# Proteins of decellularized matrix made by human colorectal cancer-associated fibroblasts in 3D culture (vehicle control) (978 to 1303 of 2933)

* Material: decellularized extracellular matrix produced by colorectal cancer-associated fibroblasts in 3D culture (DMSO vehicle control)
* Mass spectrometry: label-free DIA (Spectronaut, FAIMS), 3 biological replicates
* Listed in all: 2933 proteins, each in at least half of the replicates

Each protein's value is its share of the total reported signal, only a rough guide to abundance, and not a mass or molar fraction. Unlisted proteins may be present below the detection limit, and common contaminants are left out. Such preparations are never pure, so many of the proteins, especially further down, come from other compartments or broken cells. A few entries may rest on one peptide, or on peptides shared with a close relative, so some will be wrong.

* ENO1	62 ppm, annotated in: cytoplasm and cell membrane
* MRPL37	62 ppm, annotated in: mitochondrion
* POLDIP3	62 ppm, annotated in: nucleus and cytoplasm
* PPIA	62 ppm, annotated in: cytoplasm and secreted
* DHCR24	62 ppm, annotated in: endoplasmic reticulum and Golgi
* HLA-A	62 ppm, annotated in: cell membrane and endoplasmic reticulum
* CAPZB	62 ppm, annotated in: cytoplasm and cytoskeleton
* ANXA7	61 ppm
* ADAMTSL5	61 ppm, annotated in: secreted and extracellular space
* RHOG	61 ppm, annotated in: cell membrane
* HYOU1	61 ppm, annotated in: endoplasmic reticulum
* NRP1	61 ppm, annotated in: secreted and mitochondrion
* ANXA2	61 ppm, annotated in: secreted and extracellular space
* BMP1	61 ppm, annotated in: Golgi and secreted
* NUP98	61 ppm, annotated in: nucleus and nuclear pore complex
* DNAJA2	61 ppm, annotated in: membrane
* TMED4	61 ppm, annotated in: endoplasmic reticulum
* NDUFA11	61 ppm, annotated in: mitochondrion
* ILF3	61 ppm, annotated in: nucleus and nucleolus
* DDX27	61 ppm, annotated in: nucleus and nucleolus
* EIF2S1	60 ppm, annotated in: cytoplasm and stress granule
* SLC25A10	60 ppm, annotated in: mitochondrion
* PWP1	60 ppm, annotated in: nucleus and nucleolus
* HDLBP	60 ppm, annotated in: cytoplasm and nucleus
* GTF2I	60 ppm, annotated in: cytoplasm and nucleus
* PDF	60 ppm, annotated in: mitochondrion
* VWA8	60 ppm, annotated in: mitochondrion and peroxisome
* HDAC1	60 ppm, annotated in: nucleus
* ATP5MJ	60 ppm, annotated in: mitochondrion
* TRIP12	60 ppm, annotated in: nucleus and nucleoplasm
* HNRNPF	60 ppm, annotated in: nucleus and nucleoplasm
* NEMF	60 ppm, annotated in: cytoplasm and cytosol
* EXT1	59 ppm, annotated in: Golgi and endoplasmic reticulum
* AKAP17A	59 ppm, annotated in: nucleus
* NIPSNAP2	59 ppm, annotated in: mitochondrion
* FLII	59 ppm, annotated in: nucleus and cytoplasm
* AP2M1	59 ppm, annotated in: cell membrane and membrane
* KIF2A	59 ppm, annotated in: cytoplasm and cytoskeleton
* CD59	59 ppm, annotated in: cell membrane and secreted
* ARMCX3	59 ppm, annotated in: mitochondrion and cytoplasm
* POLR1A	59 ppm, annotated in: nucleus and nucleolus
* CTU1	59 ppm, annotated in: cytoplasm
* LYZ	59 ppm, annotated in: secreted
* DDB1	59 ppm, annotated in: cytoplasm and nucleus
* ABT1	59 ppm, annotated in: nucleus and nucleolus
* CTSZ	59 ppm, annotated in: lysosome
* IVD	59 ppm, annotated in: mitochondrion
* DLST	58 ppm, annotated in: mitochondrion and nucleus
* CC2D1A	58 ppm, annotated in: cytoplasm and nucleus
* EIF3B	58 ppm, annotated in: cytoplasm and stress granule
* DDX47	58 ppm, annotated in: nucleus and nucleolus
* SEMA3C	58 ppm, annotated in: secreted
* MRPL9	58 ppm, annotated in: mitochondrion
* IGF2R	58 ppm, annotated in: Golgi and endosome membrane
* CIT	58 ppm, annotated in: cytoplasm
* RECK	58 ppm, annotated in: cell membrane
* PFKM	58 ppm, annotated in: cytoplasm
* ABCD1	58 ppm, annotated in: peroxisome and mitochondrion
* ITPR1	58 ppm, annotated in: endoplasmic reticulum and cytoplasmic vesicle
* SDHA	58 ppm, annotated in: mitochondrion
* PFN1	58 ppm, annotated in: cytoplasm and cytoskeleton
* QSOX1	57 ppm, annotated in: Golgi and secreted
* PROCR	57 ppm, annotated in: membrane
* MRPL58	57 ppm, annotated in: mitochondrion
* COL7A1	57 ppm, annotated in: secreted and extracellular space
* C3	57 ppm, annotated in: secreted and cell surface
* DNAJC13	57 ppm, annotated in: early endosome and early endosome membrane
* LAS1L	57 ppm, annotated in: nucleus and nucleolus
* CRNKL1	57 ppm, annotated in: nucleus
* NDUFB3	57 ppm, annotated in: mitochondrion
* CCBE1	57 ppm, annotated in: secreted
* ETFA	57 ppm, annotated in: mitochondrion
* GPC4	57 ppm, annotated in: cell membrane and secreted
* CSPG4	57 ppm, annotated in: cell membrane and apical cell membrane
* MYO5A	57 ppm
* TUBB1	57 ppm, annotated in: cytoplasm and cytoskeleton
* HSDL2	56 ppm, annotated in: peroxisome and mitochondrion
* ARPC5L	56 ppm, annotated in: cytoplasm and cytoskeleton
* NUMBL	56 ppm, annotated in: cytoplasm
* GNL3	56 ppm, annotated in: nucleus and nucleolus
* CAMK2D	56 ppm, annotated in: cell membrane and sarcolemma
* SNRNP200	56 ppm, annotated in: nucleus
* CTSC	56 ppm, annotated in: lysosome
* ELAVL1	56 ppm, annotated in: cytoplasm and nucleus
* RRP8	56 ppm, annotated in: nucleus and nucleolus
* MRPS15	56 ppm, annotated in: mitochondrion
* DDX10	56 ppm, annotated in: cytoplasm and nucleus
* RHEB	56 ppm, annotated in: endomembrane system and lysosome
* THBS3	55 ppm
* SP100	55 ppm, annotated in: nucleus and pml body
* DDX28	55 ppm, annotated in: nucleus and mitochondrion
* FADS2	55 ppm, annotated in: endoplasmic reticulum
* CUL1	55 ppm
* MSN	55 ppm, annotated in: cell membrane and cytoplasm
* EIF3I	55 ppm, annotated in: cytoplasm
* IMP3	55 ppm, annotated in: nucleus and nucleolus
* RCC1	55 ppm, annotated in: nucleus and chromosome
* DDX42	55 ppm, annotated in: cytoplasm and nucleus
* TIMM29	55 ppm, annotated in: mitochondrion
* RRP1	55 ppm, annotated in: nucleus and nucleolus
* TAP1	54 ppm, annotated in: endoplasmic reticulum
* NOMO3/NOMO2	54 ppm, annotated in: endoplasmic reticulum
* ACOT2/ACOT1	54 ppm, annotated in: mitochondrion
* TGFB1I1	54 ppm, annotated in: cell junction and focal adhesion
* CLP1	54 ppm, annotated in: nucleus
* TFPI2	54 ppm, annotated in: secreted
* HEATR1	54 ppm, annotated in: nucleus and nucleolus
* GSTP1	54 ppm, annotated in: cytoplasm and mitochondrion
* ADAM10	54 ppm, annotated in: cell membrane and Golgi
* TARS1	54 ppm, annotated in: cytoplasm
* AKR7A2	54 ppm, annotated in: mitochondrion and Golgi
* APOBEC3B	54 ppm, annotated in: nucleus
* WDR74	54 ppm, annotated in: nucleus and nucleolus
* ATP6V1B2	54 ppm, annotated in: apical cell membrane and melanosome
* COMTD1	54 ppm, annotated in: membrane
* MRPS22	54 ppm, annotated in: mitochondrion
* PPP2CA	53 ppm, annotated in: cytoplasm and nucleus
* RPS28	53 ppm, annotated in: cytoplasm and cytosol
* PTX3	53 ppm, annotated in: secreted
* MCM4	53 ppm, annotated in: nucleus and chromosome
* SMAD3	53 ppm, annotated in: cytoplasm and nucleus
* RPS6KA4	53 ppm, annotated in: nucleus
* SNX33	53 ppm, annotated in: cytoplasm and cytosol
* NIP7	53 ppm, annotated in: nucleus and nucleolus
* NXF1	53 ppm, annotated in: nucleus and nucleoplasm
* HARS2	53 ppm, annotated in: mitochondrion
* GNB4	53 ppm
* IMPDH2	53 ppm, annotated in: cytoplasm and nucleus
* DERL1	53 ppm, annotated in: endoplasmic reticulum
* MYO18A	53 ppm, annotated in: Golgi and cytoplasm
* ABCB1	53 ppm, annotated in: cell membrane and apical cell membrane
* MT-ATP6	53 ppm, annotated in: mitochondrion
* SLC35F6	53 ppm, annotated in: mitochondrion and lysosome
* SRRT	53 ppm, annotated in: nucleus and nucleoplasm
* RER1	53 ppm, annotated in: Golgi
* NFS1	53 ppm, annotated in: mitochondrion and cytoplasm
* RPL23A	52 ppm, annotated in: cytoplasm and nucleus
* C1R	52 ppm, annotated in: secreted and cell surface
* COL8A1	52 ppm, annotated in: secreted and extracellular space
* ADD3	52 ppm, annotated in: cytoplasm and cytoskeleton
* BMPER	52 ppm, annotated in: secreted
* NPW	52 ppm, annotated in: secreted
* IRS1	52 ppm, annotated in: cytoplasm and nucleus
* ATIC	52 ppm, annotated in: cytoplasm and cytosol
* CAPNS1	52 ppm, annotated in: cytoplasm and cell membrane
* CXCL12	52 ppm, annotated in: secreted
* XPC	51 ppm, annotated in: nucleus and chromosome
* AP3B1	51 ppm, annotated in: cytoplasmic vesicle and clathrin-coated vesicle membrane
* COL4A5	51 ppm, annotated in: secreted and extracellular space
* NOL10	51 ppm, annotated in: nucleus and nucleolus
* APOBEC3F	51 ppm, annotated in: cytoplasm and p-body
* SF3B1	51 ppm, annotated in: nucleus
* PPP1R18	51 ppm, annotated in: cytoplasm and cytoskeleton
* FECH	51 ppm, annotated in: mitochondrion
* MRPL14	51 ppm, annotated in: mitochondrion
* HLA-B	51 ppm, annotated in: cell membrane and endoplasmic reticulum
* EXOC1	51 ppm, annotated in: midbody and midbody ring
* NCAPG	50 ppm, annotated in: nucleus and cytoplasm
* YWHAB	50 ppm, annotated in: cytoplasm and melanosome
* MMP2	50 ppm, annotated in: secreted and extracellular space
* NUP155	50 ppm, annotated in: nucleus and nuclear pore complex
* DNAJA1	50 ppm, annotated in: membrane and cytoplasm
* PSMC1	50 ppm, annotated in: cytoplasm and nucleus
* ARPC3	50 ppm, annotated in: cytoplasm and cytoskeleton
* CENPB	50 ppm, annotated in: nucleus and chromosome
* EXOSC10	50 ppm, annotated in: cytoplasm and nucleus
* POTEI	50 ppm
* CEP290	50 ppm, annotated in: cytoplasm and cytoskeleton
* TOP1	50 ppm, annotated in: nucleus and nucleolus
* PRRC2A	50 ppm, annotated in: cytoplasm and nucleus
* ACACA	50 ppm, annotated in: cytoplasm and cytosol
* RAB27A	50 ppm, annotated in: membrane and melanosome
* FARSA	50 ppm, annotated in: cytoplasm
* CAPN5	49 ppm
* SYNPO2	49 ppm, annotated in: nucleus and cytoplasm
* RAB5C	49 ppm, annotated in: cell membrane and early endosome membrane
* HSD17B4	49 ppm, annotated in: peroxisome
* FKRP	49 ppm, annotated in: Golgi and secreted
* PSMD3	49 ppm
* SUN1	49 ppm, annotated in: nucleus
* MRPL15	49 ppm, annotated in: mitochondrion
* JCAD	49 ppm, annotated in: cell junction and adherens junction
* PSMB8	49 ppm, annotated in: cytoplasm and nucleus
* PPP1CA	49 ppm, annotated in: cytoplasm and nucleus
* FBLN7	48 ppm, annotated in: secreted and extracellular space
* DNTTIP2	48 ppm, annotated in: nucleus and nucleolus
* TPM4	48 ppm, annotated in: cytoplasm and cytoskeleton
* ITPR3	48 ppm, annotated in: endoplasmic reticulum and cytoplasmic vesicle
* FKBP8	48 ppm, annotated in: mitochondrion
* VPS18	48 ppm, annotated in: late endosome membrane and lysosome
* YTHDC2	48 ppm, annotated in: cytoplasm and perinuclear region
* PEX10	48 ppm, annotated in: peroxisome
* JUP	48 ppm, annotated in: cell junction and adherens junction
* IK	48 ppm, annotated in: nucleus and nucleoplasm
* MEMO1	48 ppm
* SNRPD1	48 ppm, annotated in: cytoplasm and cytosol
* IARS2	48 ppm, annotated in: mitochondrion
* RPL26L1	48 ppm
* MMP14	48 ppm, annotated in: cell membrane and melanosome
* ACTR1A	48 ppm, annotated in: cytoplasm and cytoskeleton
* LACTB	48 ppm, annotated in: mitochondrion
* TRMT10C	48 ppm, annotated in: mitochondrion
* NOM1	48 ppm, annotated in: nucleus and nucleolus
* TOR1AIP1	48 ppm, annotated in: nucleus
* LRP1	47 ppm, annotated in: cell membrane and membrane
* ZYX	47 ppm, annotated in: cytoplasm and cytoskeleton
* MRPL47	47 ppm, annotated in: mitochondrion
* PDCD6	47 ppm, annotated in: endoplasmic reticulum and cytoplasmic vesicle
* CRTAP	47 ppm, annotated in: secreted and extracellular space
* PRPF4	47 ppm, annotated in: nucleus
* KPNB1	47 ppm, annotated in: cytoplasm and nucleus
* F13A1	47 ppm, annotated in: cytoplasm and secreted
* PDCD6IP	47 ppm, annotated in: cytoplasm and cytosol
* NSUN2	47 ppm, annotated in: nucleus and nucleolus
* ABCB7	47 ppm, annotated in: mitochondrion
* EML3	46 ppm, annotated in: cytoplasm and cytoskeleton
* PARP1	46 ppm, annotated in: chromosome and nucleus
* COMT	46 ppm, annotated in: cytoplasm and cell membrane
* GASK1B	46 ppm, annotated in: Golgi
* NUP85	46 ppm, annotated in: nucleus and nuclear pore complex
* EIF2AK2	46 ppm, annotated in: cytoplasm and nucleus
* WDR12	46 ppm, annotated in: nucleus and nucleolus
* PARP9	46 ppm, annotated in: cytoplasm and cytosol
* TEX10	46 ppm, annotated in: nucleus and nucleoplasm
* MDC1	46 ppm, annotated in: nucleus and chromosome
* HSPA5	46 ppm, annotated in: endoplasmic reticulum and melanosome
* MRPS14	46 ppm, annotated in: mitochondrion
* SCO2	46 ppm, annotated in: mitochondrion
* AHCY	46 ppm, annotated in: cytoplasm and melanosome
* WDR18	46 ppm, annotated in: nucleus and nucleolus
* KARS1	46 ppm, annotated in: cytoplasm and cytosol
* DCAKD	46 ppm
* RFTN1	45 ppm, annotated in: cell membrane and cytoplasm
* PNMA5	45 ppm, annotated in: nucleus
* HS2ST1	45 ppm, annotated in: Golgi
* SEPTIN11	45 ppm, annotated in: cytoplasm and cytoskeleton
* PDLIM5	45 ppm, annotated in: postsynaptic density and presynapse
* MDK	45 ppm, annotated in: secreted
* U2AF1	45 ppm, annotated in: nucleus
* MAGEC1	45 ppm, annotated in: cytoplasm
* TOMM40	45 ppm, annotated in: mitochondrion
* BGN	45 ppm, annotated in: secreted and extracellular space
* SNRNP70	45 ppm, annotated in: nucleus and nucleoplasm
* DAG1	45 ppm, annotated in: secreted and extracellular space
* AGL	45 ppm, annotated in: cytoplasm
* TAF15	45 ppm, annotated in: nucleus and cytoplasm
* MACF1	45 ppm, annotated in: cytoplasm and cytoskeleton
* CTSD	45 ppm, annotated in: lysosome and melanosome
* ERAP1	44 ppm, annotated in: endoplasmic reticulum
* AIFM2	44 ppm, annotated in: lipid droplet and cell membrane
* ACAT1	44 ppm, annotated in: mitochondrion
* FMO3	44 ppm, annotated in: microsome membrane and endoplasmic reticulum
* MSH6	44 ppm, annotated in: nucleus and chromosome
* SCCPDH	44 ppm
* DNAJA3	44 ppm, annotated in: mitochondrion and cytoplasm
* GMPPA	44 ppm, annotated in: cytoplasm
* ILF2	44 ppm, annotated in: nucleus and nucleolus
* QKI	44 ppm, annotated in: nucleus and cytoplasm
* IDH3G	44 ppm, annotated in: mitochondrion
* ZC2HC1A	44 ppm
* GIT2	44 ppm
* SPCS3	44 ppm, annotated in: endoplasmic reticulum
* STEAP3	44 ppm, annotated in: endosome membrane
* TCAF2	44 ppm, annotated in: cell membrane
* PDLIM4	44 ppm, annotated in: cytoplasm and cytoskeleton
* GNL3L	44 ppm, annotated in: nucleus and nucleolus
* JAK1	44 ppm, annotated in: endomembrane system
* PPAN	44 ppm, annotated in: nucleus and nucleolus
* KIF23	44 ppm, annotated in: nucleus and cytoplasm
* ACADSB	44 ppm, annotated in: mitochondrion
* PRPS1	43 ppm
* CPSF6	43 ppm, annotated in: nucleus and nucleoplasm
* C1QL1	43 ppm, annotated in: secreted
* SLC27A4	43 ppm, annotated in: endoplasmic reticulum
* FBXW11	43 ppm, annotated in: cytoplasm and nucleus
* HSPE1	43 ppm, annotated in: mitochondrion
* ANKHD1	43 ppm, annotated in: cytoplasm
* NSF	43 ppm, annotated in: cytoplasm
* HEXB	43 ppm, annotated in: lysosome and cytoplasmic vesicle
* OCRL	43 ppm, annotated in: cytoplasmic vesicle and phagosome membrane
* BHMT	43 ppm, annotated in: cytoplasm and cytosol
* PRKCA	43 ppm, annotated in: cytoplasm and cell membrane
* SMC2	43 ppm, annotated in: nucleus and cytoplasm
* HTRA3	43 ppm, annotated in: secreted
* PPP2R1A	43 ppm, annotated in: cytoplasm and nucleus
* SQSTM1	43 ppm, annotated in: cytoplasmic vesicle and autophagosome
* RECQL	43 ppm, annotated in: nucleus
* ARHGAP17	43 ppm, annotated in: membrane and cytoplasm
* RRP36	43 ppm, annotated in: nucleus and nucleolus
* XRN2	43 ppm, annotated in: nucleus and nucleolus
* SRSF2	43 ppm, annotated in: nucleus and nucleoplasm
* CTPS1	43 ppm, annotated in: cytoplasm and cytosol
* CHTOP	43 ppm, annotated in: nucleus and nucleolus
* HSPA2	43 ppm, annotated in: cytoplasm and cytoskeleton
* LSM14A	42 ppm, annotated in: cytoplasm and p-body
* DNAJB12	42 ppm, annotated in: endoplasmic reticulum and nucleus
* VPS16	42 ppm, annotated in: late endosome membrane and lysosome
* S100A8	42 ppm, annotated in: secreted and cytoplasm
* PRKAA1	42 ppm, annotated in: cytoplasm and nucleus
* TMEM109	42 ppm, annotated in: nucleus and endoplasmic reticulum
* PIGQ	42 ppm, annotated in: membrane
* AKAP8L	42 ppm, annotated in: nucleus and pml body
* CERS2	42 ppm, annotated in: endoplasmic reticulum
* CHMP2A	42 ppm, annotated in: late endosome membrane and nucleus
* ADPGK	42 ppm, annotated in: secreted
* MFSD10	42 ppm, annotated in: nucleus and cell membrane
* MLF2	42 ppm, annotated in: cytoplasm and nucleus
* TRADD	42 ppm, annotated in: nucleus and cytoplasm
* GPD2	42 ppm, annotated in: mitochondrion
* TIMP2	42 ppm, annotated in: secreted
* NUP160	42 ppm, annotated in: nucleus and nuclear pore complex
* NOP58	41 ppm, annotated in: nucleus and nucleolus
* EEF1D	41 ppm, annotated in: nucleus
* FGF5	41 ppm, annotated in: secreted
* ITGAV	41 ppm, annotated in: cell membrane and cell junction
* CDC5L	41 ppm, annotated in: nucleus and cytoplasm
* PEX3	41 ppm, annotated in: peroxisome
* IKBKB	41 ppm, annotated in: cytoplasm and nucleus
* PRKRA	41 ppm, annotated in: cytoplasm and perinuclear region
* SRP19	41 ppm, annotated in: cytoplasm and nucleus
* RAB5B	41 ppm, annotated in: cell membrane and early endosome membrane
* YBX1	41 ppm, annotated in: cytoplasm and nucleus
* BAG2	41 ppm
* PIGT	41 ppm, annotated in: endoplasmic reticulum
* MFN2	41 ppm, annotated in: mitochondrion
* ATP6V1B1	41 ppm, annotated in: apical cell membrane and basolateral cell membrane